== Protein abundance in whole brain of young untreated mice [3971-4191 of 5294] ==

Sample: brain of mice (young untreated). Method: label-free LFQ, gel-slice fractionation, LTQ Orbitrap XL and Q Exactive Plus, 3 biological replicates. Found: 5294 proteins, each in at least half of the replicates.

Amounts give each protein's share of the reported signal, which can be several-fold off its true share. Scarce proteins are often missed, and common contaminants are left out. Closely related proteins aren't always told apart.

3971. Mrps30 Large ribosomal subunit protein mL65  3.9 ppm
3972. Osbp2 Oxysterol-binding protein 2  3.8 ppm
3973. Cuedc2 CUE domain-containing protein 2  3.8 ppm
3974. Clptm1l Lipid scramblase CLPTM1L  3.8 ppm
3975. Amacr Alpha-methylacyl-CoA racemase  3.8 ppm
3976. Ptprt Receptor-type tyrosine-protein phosphatase T  3.8 ppm
3977. Miga2 Mitoguardin 2  3.8 ppm
3978. Sirt3 NAD-dependent protein deacetylase sirtuin-3  3.8 ppm
3979. Chrm4 Muscarinic acetylcholine receptor M4  3.8 ppm
3980. Kbtbd2 Kelch repeat and BTB domain-containing protein 2  3.8 ppm
3981. Osbpl7 Oxysterol-binding protein  3.8 ppm
3982. Podxl2 Podocalyxin-like protein 2  3.8 ppm
3983. Sh3bp1 SH3 domain-binding protein 1  3.8 ppm
3984. Fto Alpha-ketoglutarate-dependent dioxygenase FTO  3.8 ppm
3985. Pex19 Peroxisomal biogenesis factor 19  3.8 ppm
3986. Ppp1r14a Protein phosphatase 1 regulatory subunit 14A  3.8 ppm
3987. Chga Chromogranin-A  3.8 ppm
3988. Ablim1 Actin-binding LIM protein 1  3.8 ppm
3989. Rnf181 E3 ubiquitin-protein ligase RNF181  3.8 ppm
3990. Gc Vitamin D-binding protein  3.8 ppm
3991. Impdh1 Inosine-5'-monophosphate dehydrogenase 1  3.8 ppm
3992. Kiaa0319l Dyslexia-associated protein KIAA0319-like protein  3.8 ppm
3993. Commd7 COMM domain-containing protein 7  3.8 ppm
3994. Sumo3 Small ubiquitin-related modifier 3  3.8 ppm
3995. Mrpl58 Large ribosomal subunit protein mL62  3.8 ppm
3996. Lyrm9 LYR motif-containing protein 9  3.7 ppm
3997. Lsm8 U6 snRNA-associated Sm-like protein LSm8  3.7 ppm
3998. Kcnip2 A-type potassium channel modulatory protein KCNIP2  3.7 ppm, detected in 2 of 3
3999. Q9D9H8 Mitochondrial protein C2orf69 homolog  3.7 ppm
4000. Mrpl14 Large ribosomal subunit protein uL14m  3.7 ppm
4001. Msto1 Protein misato homolog 1  3.7 ppm
4002. Rnf17 RING finger protein 17  3.7 ppm
4003. Dtnb Dystrobrevin beta  3.7 ppm
4004. Sez6 Seizure protein 6  3.7 ppm
4005. Bloc1s2 Biogenesis of lysosome-related organelles complex 1 subunit 2  3.7 ppm
4006. Map3k7 Mitogen-activated protein kinase kinase kinase 7  3.7 ppm
4007. Josd2 Josephin-2  3.7 ppm
4008. Os9 Protein OS-9  3.7 ppm
4009. Rell2 RELT-like protein 2  3.7 ppm
4010. Arsa Arylsulfatase A  3.7 ppm
4011. Jak1 Tyrosine-protein kinase JAK1  3.7 ppm
4012. Sec63 Translocation protein SEC63 homolog  3.7 ppm
4013. Tnfaip8l3 Tumor necrosis factor alpha-induced protein 8-like protein 3  3.7 ppm
4014. Dym Dymeclin  3.7 ppm
4015. Nubp2 Cytosolic Fe-S cluster assembly factor NUBP2  3.6 ppm
4016. Dner Delta and Notch-like epidermal growth factor-related receptor  3.6 ppm
4017. Rrp12 RRP12-like protein  3.6 ppm
4018. Nr3c1 Glucocorticoid receptor  3.6 ppm
4019. Ppp1r9a Neurabin-1  3.6 ppm
4020. Sphk2 Sphingosine kinase 2  3.6 ppm
4021. Odr4 Protein odr-4 homolog  3.6 ppm
4022. Smyd5 Protein-lysine N-trimethyltransferase SMYD5  3.6 ppm
4023. Pak5 Serine/threonine-protein kinase PAK 5  3.6 ppm
4024. Prkag2 5'-AMP-activated protein kinase subunit gamma-2  3.6 ppm
4025. Fads1 Acyl-CoA (8-3)-desaturase  3.6 ppm
4026. Arhgef6 Rho guanine nucleotide exchange factor 6  3.6 ppm
4027. Eif4e2 Eukaryotic translation initiation factor 4E type 2  3.6 ppm
4028. Hnrnpa0 Heterogeneous nuclear ribonucleoprotein A0  3.6 ppm
4029. Eif2b3 Translation initiation factor eIF2B subunit gamma  3.6 ppm
4030. Ebp 3-beta-hydroxysteroid-Delta(8),Delta(7)-isomerase  3.6 ppm
4031. Nek9 Serine/threonine-protein kinase Nek9  3.6 ppm
4032. Igbp1 Immunoglobulin-binding protein 1  3.6 ppm
4033. Mtmr6 Phosphatidylinositol-3,5-bisphosphate 3-phosphatase MTMR6  3.6 ppm
4034. Ttc38 Tetratricopeptide repeat protein 38  3.6 ppm
4035. Cpsf7 Cleavage and polyadenylation specificity factor subunit 7  3.6 ppm
4036. Gpt2 Alanine aminotransferase 2  3.6 ppm
4037. Psme4 Proteasome activator complex subunit 4  3.6 ppm
4038. Ctnnbl1 Beta-catenin-like protein 1  3.6 ppm
4039. Ubtd2 Ubiquitin domain-containing protein 2  3.6 ppm
4040. Gnai3 Guanine nucleotide-binding protein G(i) subunit alpha-3  3.6 ppm
4041. Tmed8 Protein TMED8  3.6 ppm
4042. Afg1l AFG1-like ATPase  3.6 ppm
4043. Prkag1 5'-AMP-activated protein kinase subunit gamma-1  3.6 ppm
4044. Mroh1 Maestro heat-like repeat-containing protein family member 1  3.5 ppm
4045. Dcxr L-xylulose reductase  3.5 ppm
4046. Ghitm Growth hormone-inducible transmembrane protein  3.5 ppm
4047. Smim12 Small integral membrane protein 12  3.5 ppm
4048. Ssr4 Translocon-associated protein subunit delta  3.5 ppm
4049. Erbb4 Receptor tyrosine-protein kinase erbB-4  3.5 ppm
4050. Chmp1b2 Charged multivesicular body protein 1B2  3.5 ppm
4051. Cnnm2 Metal transporter CNNM2  3.5 ppm
4052. Mrps25 Small ribosomal subunit protein mS25  3.5 ppm
4053. Ca14 Carbonic anhydrase 14  3.5 ppm
4054. Mrpl47 Large ribosomal subunit protein uL29m  3.5 ppm
4055. Lgi2 Leucine-rich repeat LGI family member 2  3.5 ppm
4056. Mrps14 Small ribosomal subunit protein uS14m  3.5 ppm
4057. Sh3pxd2a SH3 and PX domain-containing protein 2A  3.5 ppm
4058. Lrrc8c Volume-regulated anion channel subunit LRRC8C  3.5 ppm
4059. Drap1 Dr1-associated corepressor  3.5 ppm
4060. Hmga1 High mobility group protein HMG-I/HMG-Y  3.5 ppm
4061. Rras Ras-related protein R-Ras  3.5 ppm
4062. Nsg1 Neuronal vesicle trafficking-associated protein 1  3.4 ppm
4063. Tma7 Translation machinery-associated protein 7  3.4 ppm
4064. Gab1 GRB2-associated-binding protein 1  3.4 ppm
4065. Xpo4 Exportin-4  3.4 ppm
4066. Mad1l1 Mitotic spindle assembly checkpoint protein MAD1  3.4 ppm
4067. Rpl36a Large ribosomal subunit protein eL42  3.4 ppm
4068. Ccdc50 Coiled-coil domain-containing protein 50  3.4 ppm
4069. Tmem256 Transmembrane protein 256  3.4 ppm
4070. Mme Neprilysin  3.4 ppm
4071. Jph3 Junctophilin-3  3.4 ppm
4072. Ggact Gamma-glutamylaminecyclotransferase  3.4 ppm
4073. Arhgap33 Rho GTPase-activating protein 33  3.4 ppm
4074. Myo1d Unconventional myosin-Id  3.4 ppm
4075. Rdh13 Retinol dehydrogenase 13  3.4 ppm
4076. Pik3cb Phosphatidylinositol 4,5-bisphosphate 3-kinase catalytic subunit beta isoform  3.4 ppm
4077. Q8WUR0 Protein C19orf12 homolog  3.4 ppm
4078. Kctd4 BTB/POZ domain-containing protein KCTD4  3.4 ppm
4079. Wrnip1 ATPase WRNIP1  3.4 ppm
4080. Tph2 Tryptophan 5-hydroxylase 2  3.4 ppm
4081. Timp2 Metalloproteinase inhibitor 2  3.4 ppm
4082. Dnajc2 DnaJ homolog subfamily C member 2  3.4 ppm
4083. Plscr3 Phospholipid scramblase 3  3.4 ppm
4084. Wdr77 Methylosome protein WDR77  3.4 ppm
4085. Zc3h15 Zinc finger CCCH domain-containing protein 15  3.4 ppm
4086. Snx16 Sorting nexin-16  3.4 ppm
4087. Tbc1d10a TBC1 domain family member 10A  3.4 ppm
4088. Washc3 WASH complex subunit 3  3.4 ppm
4089. Tmf1 TATA element modulatory factor  3.4 ppm
4090. Ubr2 E3 ubiquitin-protein ligase UBR2  3.4 ppm
4091. Ighg1 Ig gamma-1 chain C region, membrane-bound form  3.4 ppm
4092. Rprd1b Regulation of nuclear pre-mRNA domain-containing protein 1B  3.4 ppm
4093. Akt1s1 Proline-rich AKT1 substrate 1  3.4 ppm
4094. Wdr82 WD repeat-containing protein 82  3.3 ppm
4095. Elac2 Zinc phosphodiesterase ELAC protein 2  3.3 ppm
4096. Npl N-acetylneuraminate lyase  3.3 ppm
4097. Zdhhc17 Palmitoyltransferase ZDHHC17  3.3 ppm
4098. Sat2 Thialysine N-epsilon-acetyltransferase  3.3 ppm
4099. Tomm6 Mitochondrial import receptor subunit TOM6 homolog  3.3 ppm
4100. Gpaa1 GPI-anchor transamidase component GPAA1  3.3 ppm
4101. Tbc1d13 TBC1 domain family member 13  3.3 ppm
4102. Snrpf Small nuclear ribonucleoprotein F  3.3 ppm
4103. Adgrl2 Adhesion G protein-coupled receptor L2  3.3 ppm
4104. Phactr2 Phosphatase and actin regulator  3.3 ppm
4105. Mdga2 MAM domain-containing glycosylphosphatidylinositol anchor protein 2  3.3 ppm
4106. Spag7 Sperm-associated antigen 7  3.3 ppm
4107. Vmp1 Vacuole membrane protein 1  3.3 ppm
4108. Snx18 Sorting nexin-18  3.3 ppm
4109. Stmn4 Stathmin-4  3.3 ppm
4110. Cers1 Ceramide synthase 1  3.3 ppm
4111. Clns1a Methylosome subunit pICln  3.3 ppm
4112. Ate1 Arginyl-tRNA--protein transferase 1  3.3 ppm
4113. Cdip1 Cell death-inducing p53-target protein 1  3.3 ppm
4114. Slc13a3 Na(+)/dicarboxylate cotransporter 3  3.3 ppm, detected in 2 of 3
4115. Srsf1 Serine/arginine-rich splicing factor 1  3.3 ppm
4116. Ccs Copper chaperone for superoxide dismutase  3.3 ppm
4117. Lpcat1 Lysophosphatidylcholine acyltransferase 1  3.3 ppm
4118. Sbno1 Protein strawberry notch homolog 1  3.3 ppm
4119. Rundc3a RUN domain-containing protein 3A  3.3 ppm
4120. Naprt Nicotinate phosphoribosyltransferase  3.3 ppm
4121. Lrfn2 Leucine-rich repeat and fibronectin type-III domain-containing protein 2  3.3 ppm
4122. Ubfd1 Ubiquitin domain-containing protein UBFD1  3.3 ppm
4123. Kctd8 BTB/POZ domain-containing protein KCTD8  3.3 ppm
4124. Hddc3 Guanosine-3',5'-bis(diphosphate) 3'-pyrophosphohydrolase MESH1  3.3 ppm
4125. Nubpl Iron-sulfur cluster transfer protein NUBPL  3.3 ppm
4126. Pigt GPI-anchor transamidase component PIGT  3.3 ppm
4127. Tex10 Testis-expressed protein 10  3.3 ppm
4128. Fbxo7 F-box only protein 7  3.3 ppm
4129. Tmem87a Transmembrane protein 87A  3.3 ppm
4130. Gprasp2 G-protein coupled receptor-associated sorting protein 2  3.2 ppm
4131. Cox7a2l Cytochrome c oxidase subunit 7A2-like, mitochondrial  3.2 ppm
4132. Dtx3 Probable E3 ubiquitin-protein ligase DTX3  3.2 ppm
4133. Astn2 Astrotactin-2  3.2 ppm
4134. Npy Pro-neuropeptide Y  3.2 ppm, detected in 2 of 3
4135. Anapc4 Anaphase-promoting complex subunit 4  3.2 ppm
4136. Ccdc25 Coiled-coil domain-containing protein 25  3.2 ppm
4137. Phactr3 Phosphatase and actin regulator 3  3.2 ppm
4138. Mul1 Mitochondrial ubiquitin ligase activator of NFKB 1  3.2 ppm
4139. Unc5a Netrin receptor UNC5A  3.2 ppm
4140. Erlec1 Endoplasmic reticulum lectin 1  3.2 ppm
4141. Abcb6 ATP-binding cassette sub-family B member 6  3.2 ppm
4142. Chchd1 Small ribosomal subunit protein mS37  3.2 ppm
4143. Upf3b UPF3 regulator of nonsense transcripts homolog B (yeast)  3.2 ppm
4144. Chrna4 Neuronal acetylcholine receptor subunit alpha-4  3.2 ppm
4145. Cx3cl1 Fractalkine  3.2 ppm
4146. Spast Spastin  3.2 ppm
4147. Spryd7 SPRY domain-containing protein 7  3.2 ppm
4148. Dlc1 Rho GTPase-activating protein 7  3.2 ppm
4149. Anapc5 Anaphase-promoting complex subunit 5  3.1 ppm
4150. Cobl Protein cordon-bleu  3.1 ppm
4151. Prkaa2 5'-AMP-activated protein kinase catalytic subunit alpha-2  3.1 ppm
4152. Pomgnt2 Protein O-linked-mannose beta-1,4-N-acetylglucosaminyltransferase 2  3.1 ppm
4153. Emc4 ER membrane protein complex subunit 4  3.1 ppm
4154. Rnf31 E3 ubiquitin-protein ligase RNF31  3.1 ppm
4155. Usp34 Ubiquitin carboxyl-terminal hydrolase 34  3.1 ppm
4156. Rp2 Protein XRP2  3.1 ppm
4157. Sorbs1 Sorbin and SH3 domain-containing protein 1  3.1 ppm
4158. Ahnak2  3.1 ppm
4159. Rgs20 Regulator of G-protein signaling 20  3.1 ppm
4160. Acot8 Acyl-coenzyme A thioesterase 8  3.1 ppm
4161. Tmod1 Tropomodulin-1  3.1 ppm
4162. Tnfaip8 Tumor necrosis factor alpha-induced protein 8  3.1 ppm
4163. Igsf1 Immunoglobulin superfamily member 1  3.1 ppm
4164. Mrpl38 Large ribosomal subunit protein mL38  3.1 ppm
4165. Inppl1 Phosphatidylinositol 3,4,5-trisphosphate 5-phosphatase 2  3.1 ppm
4166. Nup155 Nuclear pore complex protein Nup155  3.1 ppm
4167. Hbs1l HBS1-like protein  3.1 ppm
4168. Ulk1 Serine/threonine-protein kinase ULK1  3.1 ppm
4169. Emb Embigin  3.1 ppm
4170. Ophn1 Oligophrenin-1  3.1 ppm
4171. Cdc42se2 CDC42 small effector protein 2  3.1 ppm, detected in 2 of 3
4172. Babam1 BRISC and BRCA1-A complex member 1  3.1 ppm
4173. Trpm3 Transient receptor potential cation channel subfamily M member 3  3.1 ppm
4174. Gosr1 Golgi SNAP receptor complex member 1  3.1 ppm
4175. Dnal4 Dynein axonemal light chain 4  3.1 ppm
4176. Flii Protein flightless-1 homolog  3.1 ppm
4177. Sec24a Protein transport protein Sec24A  3 ppm
4178. Dnph1 5-hydroxymethyl-dUMP N-hydrolase  3 ppm
4179. Chd8 Chromodomain-helicase-DNA-binding protein 8  3 ppm
4180. Syt17 Synaptotagmin-17  3 ppm
4181. N4bp1 NEDD4-binding protein 1  3 ppm
4182. Slc35g2 Solute carrier family 35 member G2  3 ppm
4183. Setd1a Histone-lysine N-methyltransferase SETD1A  3 ppm
4184. Rapgefl1 Rap guanine nucleotide exchange factor-like 1  3 ppm
4185. Timm10b Mitochondrial import inner membrane translocase subunit Tim10 B  3 ppm
4186. Ctsz Cathepsin Z  3 ppm
4187. Sf3b6 Splicing factor 3B subunit 6  3 ppm
4188. Slit1 Slit homolog 1 protein  3 ppm
4189. Cryzl2 Quinone oxidoreductase-like protein 2  3 ppm
4190. Bcs1l Mitochondrial chaperone BCS1  3 ppm
4191. Kazn Kazrin  3 ppm